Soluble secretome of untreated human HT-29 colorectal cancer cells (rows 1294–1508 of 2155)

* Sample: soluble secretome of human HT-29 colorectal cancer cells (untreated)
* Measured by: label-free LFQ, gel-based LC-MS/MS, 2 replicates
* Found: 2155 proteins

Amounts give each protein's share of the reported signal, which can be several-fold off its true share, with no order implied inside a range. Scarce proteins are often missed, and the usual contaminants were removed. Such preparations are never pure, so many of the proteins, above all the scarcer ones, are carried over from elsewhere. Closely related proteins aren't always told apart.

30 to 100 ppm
* ABHD10, Palmitoyl-protein thioesterase ABHD10, mitochondrial [Q9NUJ1]
* ACBD3, Golgi resident protein GCP60 [Q9H3P7]
* AKR1C2, Aldo-keto reductase family 1 member C2 [P52895]
* ALDH16A1, Aldehyde dehydrogenase family 16 member A1 [Q8IZ83]
* ATRN, Attractin [O75882]
* B3GNT2, N-acetyllactosaminide beta-1,3-N-acetylglucosaminyltransferase 2 [Q9NY97]
* BCAT2, Branched-chain-amino-acid aminotransferase, mitochondrial [O15382]
* BCCIP, BRCA2 and CDKN1A-interacting protein [Q9P287]
* CASP3, Caspase-3 [P42574]
* CFD, Complement factor D [P00746]
* CHST14, Carbohydrate sulfotransferase 14 [Q8NCH0]
* CKMT1A, Creatine kinase U-type, mitochondrial [P12532]
* CLDN4, Claudin-4 [O14493]
* COPS8, COP9 signalosome complex subunit 8 [Q99627]
* CSDE1, Cold shock domain-containing protein E1 [O75534]
* CSNK1A1/CSNK1A1L, Casein kinase I isoform alpha [P48729]
* CUL2, Cullin-2 [Q13617]
* CUL4A, Cullin-4A [Q13619]
* CXCL8, Interleukin-8 [P10145]
* DDX3X/DDX3Y/DDX4, ATP-dependent RNA helicase DDX3X [O00571]
* DDX42, ATP-dependent RNA helicase DDX42 [Q86XP3]
* DFFA, DNA fragmentation factor subunit alpha [O00273]
* ECPAS, Proteasome adapter and scaffold protein ECM29 [Q5VYK3]
* EPS8L1, Epidermal growth factor receptor kinase substrate 8-like protein 1 [Q8TE68]
* EXOSC4, Exosome complex component RRP41 [Q9NPD3]
* FAHD1, Oxaloacetate tautomerase FAHD1, mitochondrial [Q6P587]
* GCHFR, GTP cyclohydrolase 1 feedback regulatory protein [P30047]
* GCLM, Glutamate--cysteine ligase regulatory subunit [P48507]
* GEMIN5, Gem-associated protein 5 [Q8TEQ6]
* GMFB, Glia maturation factor beta [P60983]
* GUK1, Guanylate kinase [Q16774]
* H2AZ2/H2AZ1, Histone H2A.V [Q71UI9]
* HGS, Hepatocyte growth factor-regulated tyrosine kinase substrate [O14964]
* IAH1, Isoamyl acetate-hydrolyzing esterase 1 homolog [Q2TAA2]
* IFNL1, Interferon lambda-1 [Q8IU54]
* IL1R2, Interleukin-1 receptor type 2 [P27930]
* IRF6, Interferon regulatory factor 6 [O14896]
* JPT2, Jupiter microtubule associated homolog 2 [Q9H910]
* L1CAM, Neural cell adhesion molecule L1 [P32004]
* LHPP, Phospholysine phosphohistidine inorganic pyrophosphate phosphatase [Q9H008]
* LIN7C/LIN7A/LIN7B, Protein lin-7 homolog C [Q9NUP9]
* LSM6, U6 snRNA-associated Sm-like protein LSm6 [P62312]
* LYPLAL1, Lysophospholipase-like protein 1 [Q5VWZ2]
* MAN2B1, Lysosomal alpha-mannosidase [O00754]
* MCAM, Cell surface glycoprotein MUC18 [P43121]
* MKI67, Proliferation marker protein Ki-67 [P46013]
* NEFM/INA, Neurofilament medium polypeptide [P07197]
* NLE1, Notchless protein homolog 1 [Q9NVX2]
* NRP1, Neuropilin-1 [O14786]
* NT5C3A, Cytosolic 5'-nucleotidase 3A [Q9H0P0]
* NUDT4, Diphosphoinositol polyphosphate phosphohydrolase 2 [Q9NZJ9]
* PDZD11, PDZ domain-containing protein 11 [Q5EBL8]
* PHF5A, PHD finger-like domain-containing protein 5A [Q7RTV0]
* PLPBP, Pyridoxal phosphate homeostasis protein [O94903]
* POFUT1, GDP-fucose protein O-fucosyltransferase 1 [Q9H488]
* POLR2G, DNA-directed RNA polymerase II subunit RPB7 [P62487]
* PPCS, Phosphopantothenate--cysteine ligase [Q9HAB8]
* PPIL3, Peptidyl-prolyl cis-trans isomerase-like 3 [Q9H2H8]
* PPP6C, Serine/threonine-protein phosphatase 6 catalytic subunit [O00743]
* PSMG3, Proteasome assembly chaperone 3 [Q9BT73]
* PTPN11, Tyrosine-protein phosphatase non-receptor type 11 [Q06124]
* RBM25, RNA-binding protein 25 [P49756]
* RIDA, 2-iminobutanoate/2-iminopropanoate deaminase [P52758]
* RPL19, Large ribosomal subunit protein eL19 [P84098]
* RPL23A, Large ribosomal subunit protein uL23 [P62750]
* RPL8, Large ribosomal subunit protein uL2 [P62917]
* RPS10/RPS10P5, Small ribosomal subunit protein eS10 [P46783]
* RPS13, Small ribosomal subunit protein uS15 [P62277]
* RPS26/RPS26P11, Small ribosomal subunit protein eS26 [P62854]
* RPS6, Small ribosomal subunit protein eS6 [P62753]
* S100A13, Protein S100-A13 [Q99584]
* SEPTIN10, Septin-10 [Q9P0V9]
* SERINC5, Serine incorporator 5 [Q86VE9]
* SERPINB9, Serpin B9 [P50453]
* SMARCC2, SWI/SNF complex subunit SMARCC2 [Q8TAQ2]
* STAMBP, STAM-binding protein [O95630]
* STC2, Stanniocalcin-2 [O76061]
* SULF2, Extracellular sulfatase Sulf-2 [Q8IWU5]
* SUPT6H, Transcription elongation factor SPT6 [Q7KZ85]
* SYNGR2, Synaptogyrin-2 [O43760]
* TAF15, TATA-binding protein-associated factor 2N [Q92804]
* TNFRSF12A, Tumor necrosis factor receptor superfamily member 12A [Q9NP84]
* TPMT, Thiopurine S-methyltransferase [P51580]
* TRIM25, E3 ubiquitin/ISG15 ligase TRIM25 [Q14258]
* TRIP10, Cdc42-interacting protein 4 [Q15642]
* TTLL12, Tubulin--tyrosine ligase-like protein 12 [Q14166]
* UBAP2L, Ubiquitin-associated protein 2-like [Q14157]
* UBE2S, Ubiquitin-conjugating enzyme E2 S [Q16763]
* UNC45A, Protein unc-45 homolog A [Q9H3U1]
* USP9X, Ubiquitin carboxyl-terminal hydrolase 9X [Q93008]
* WDR82, WD repeat-containing protein 82 [Q6UXN9]

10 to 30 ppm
* ADAM19, Disintegrin and metalloproteinase domain-containing protein 19 [Q9H013]
* ADAP1, Arf-GAP with dual PH domain-containing protein 1 [O75689]
* AIMP2, Aminoacyl tRNA synthase complex-interacting multifunctional protein 2 [Q13155]
* ALAD, Delta-aminolevulinic acid dehydratase [P13716]
* ARHGEF1, Rho guanine nucleotide exchange factor 1 [Q92888]
* ARMT1, Damage-control phosphatase ARMT1 [Q9H993]
* ARRB1, Beta-arrestin-1 [P49407]
* CARHSP1, Calcium-regulated heat-stable protein 1 [Q9Y2V2]
* CCN3, CCN family member 3 [P48745]
* CD276, CD276 antigen [Q5ZPR3]
* CHLSN, Protein cholesin [Q9BRJ6]
* CIB1, Calcium and integrin-binding protein 1 [Q99828]
* CNN2, Calponin-2 [Q99439]
* CPOX, Oxygen-dependent coproporphyrinogen-III oxidase, mitochondrial [P36551]
* CPSF1, Cleavage and polyadenylation specificity factor subunit 1 [Q10570]
* DDX23, Probable ATP-dependent RNA helicase DDX23 [Q9BUQ8]
* DERA, Deoxyribose-phosphate aldolase [Q9Y315]
* DLG1, Disks large homolog 1 [Q12959]
* DNAJB1, DnaJ homolog subfamily B member 1 [P25685]
* DRG1, Developmentally-regulated GTP-binding protein 1 [Q9Y295]
* EIF2S2, Eukaryotic translation initiation factor 2 subunit 2 [P20042]
* ENTPD6, Ectonucleoside triphosphate diphosphohydrolase 6 [O75354]
* EPHB6, Ephrin type-B receptor 6 [O15197]
* EPS8L2, Epidermal growth factor receptor kinase substrate 8-like protein 2 [Q9H6S3]
* ERBB2/ERBB4, Receptor tyrosine-protein kinase erbB-2 [P04626]
* ERBB3, Receptor tyrosine-protein kinase erbB-3 [P21860]
* ESYT2, Extended synaptotagmin-2 [A0FGR8]
* EXOSC2, Exosome complex component RRP4 [Q13868]
* FLII, Protein flightless-1 homolog [Q13045]
* FTL, Ferritin light chain [P02792]
* FURIN, Furin [P09958]
* GABARAPL2, Gamma-aminobutyric acid receptor-associated protein-like 2 [P60520]
* GALK2, N-acetylgalactosamine kinase [Q01415]
* GALNT2, Polypeptide N-acetylgalactosaminyltransferase 2 [Q10471]
* GBE1, 1,4-alpha-glucan-branching enzyme [Q04446]
* HDHD2, Haloacid dehalogenase-like hydrolase domain-containing protein 2 [Q9H0R4]
* HDHD3, Haloacid dehalogenase-like hydrolase domain-containing protein 3 [Q9BSH5]
* HDLBP, Vigilin [Q00341]
* HUWE1, E3 ubiquitin-protein ligase HUWE1 [Q7Z6Z7]
* IFIT3, Interferon-induced protein with tetratricopeptide repeats 3 [O14879]
* IL1RN, Interleukin-1 receptor antagonist protein [P18510]
* KYAT3, Kynurenine--oxoglutarate transaminase 3 [Q6YP21]
* LAMB2, Laminin subunit beta-2 [P55268]
* LAMTOR2, Ragulator complex protein LAMTOR2 [Q9Y2Q5]
* LRP1, Prolow-density lipoprotein receptor-related protein 1 [Q07954]
* LRRC20, Leucine-rich repeat-containing protein 20 [Q8TCA0]
* LRRC47, Leucine-rich repeat-containing protein 47 [Q8N1G4]
* MAPK13, Mitogen-activated protein kinase 13 [O15264]
* MCM5, DNA replication licensing factor MCM5 [P33992]
* MCM7, DNA replication licensing factor MCM7 [P33993]
* MFGE8, Lactadherin [Q08431]
* MSLN, Mesothelin [Q13421]
* NADSYN1, Glutamine-dependent NAD(+) synthetase [Q6IA69]
* NAGK, N-acetyl-D-glucosamine kinase [Q9UJ70]
* NECTIN4, Nectin-4 [Q96NY8]
* NEDD8, Ubiquitin-like protein NEDD8 [Q15843]
* NHERF2, Na(+)/H(+) exchange regulatory cofactor NHE-RF2 [Q15599]
* NIT1, Deaminated glutathione amidase [Q86X76]
* NOTCH1, Neurogenic locus notch homolog protein 1 [P46531]
* NPM3, Nucleoplasmin-3 [O75607]
* NUCB2, Nucleobindin-2 [P80303]
* NUDT3, Diphosphoinositol polyphosphate phosphohydrolase 1 [O95989]
* NUDT9, ADP-ribose pyrophosphatase, mitochondrial [Q9BW91]
* NXN, Nucleoredoxin [Q6DKJ4]
* ORM1, Alpha-1-acid glycoprotein 1 [P02763]
* OSBP, Oxysterol-binding protein 1 [P22059]
* PABPN1/BCL2L2/PABPN1L, Polyadenylate-binding protein 2 [Q86U42]
* PAK1, Serine/threonine-protein kinase PAK 1 [Q13153]
* PARP4, Protein mono-ADP-ribosyltransferase PARP4 [Q9UKK3]
* PAXX, Protein PAXX [Q9BUH6]
* PBDC1, Protein PBDC1 [Q9BVG4]
* PCDHAC2, Protocadherin alpha-C2 [Q9Y5I4]
* PFDN4, Prefoldin subunit 4 [Q9NQP4]
* PGM3, Phosphoacetylglucosamine mutase [O95394]
* PICALM/SNAP91, Phosphatidylinositol-binding clathrin assembly protein [Q13492]
* PLIN3, Perilipin-3 [O60664]
* PLXNB1, Plexin-B1 [O43157]
* POLR2B, DNA-directed RNA polymerase II subunit RPB2 [P30876]
* PPP1R7, Protein phosphatase 1 regulatory subunit 7 [Q15435]
* PSMD10, 26S proteasome non-ATPase regulatory subunit 10 [O75832]
* PTK2, Focal adhesion kinase 1 [Q05397]
* PURA, Transcriptional activator protein Pur-alpha [Q00577]
* PURB/PURG, Transcriptional regulator protein Pur-beta [Q96QR8]
* PUS7, Pseudouridylate synthase 7 homolog [Q96PZ0]
* PYM1, Partner of Y14 and mago [Q9BRP8]
* QSOX2, Sulfhydryl oxidase 2 [Q6ZRP7]
* RAB8A, Ras-related protein Rab-8A [P61006]
* RBMXL1, RNA binding motif protein, X-linked-like-1 [Q96E39]
* RBP1, Retinol-binding protein 1 [P09455]
* RECQL, ATP-dependent DNA helicase Q1 [P46063]
* REN, Renin [P00797]
* RNMT, mRNA cap guanine-N(7) methyltransferase [O43148]
* RPL15, Large ribosomal subunit protein eL15 [P61313]
* RPL17, Large ribosomal subunit protein uL22 [P18621]
* RPL26, Large ribosomal subunit protein uL24 [P61254]
* RPL38, Large ribosomal subunit protein eL38 [P63173]
* RPS2, Small ribosomal subunit protein uS5 [P15880]
* RPS23, Small ribosomal subunit protein uS12 [P62266]
* RRAS2, Ras-related protein R-Ras2 [P62070]
* S100A2, Protein S100-A2 [P29034]
* SBSPON, Somatomedin-B and thrombospondin type-1 domain-containing protein [Q8IVN8]
* SDHA, Succinate dehydrogenase [ubiquinone] flavoprotein subunit, mitochondrial [P31040]
* SEPTIN8, Septin-8 [Q92599]
* SERPINB8, Serpin B8 [P50452]
* SEZ6L2, Seizure 6-like protein 2 [Q6UXD5]
* SF3B2, Splicing factor 3B subunit 2 [Q13435]
* SHPK, Sedoheptulokinase [Q9UHJ6]
* SPR, Sepiapterin reductase [P35270]
* SPTBN2, Spectrin beta chain, non-erythrocytic 2 [O15020]
* SRSF9, Serine/arginine-rich splicing factor 9 [Q13242]
* STK24, Serine/threonine-protein kinase 24 [Q9Y6E0]
* STX4, Syntaxin-4 [Q12846]
* TACSTD2, Tumor-associated calcium signal transducer 2 [P09758]
* TCERG1/TCERG1L, Transcription elongation regulator 1 [O14776]
* TIGAR, Fructose-2,6-bisphosphatase TIGAR [Q9NQ88]
* TJP2, Tight junction protein 2 [Q9UDY2]
* TRAP1, Heat shock protein 75 kDa, mitochondrial [Q12931]
* TUBA4A, Tubulin alpha-4A chain [P68366]
* TXLNA, Alpha-taxilin [P40222]
* UBL4A, Ubiquitin-like protein 4A [P11441]
* UBR4, E3 ubiquitin-protein ligase UBR4 [Q5T4S7]
* UFD1, Ubiquitin recognition factor in ER-associated degradation protein 1 [Q92890]
* VPS25, Vacuolar protein-sorting-associated protein 25 [Q9BRG1]
* VPS26B, Vacuolar protein sorting-associated protein 26B [Q4G0F5]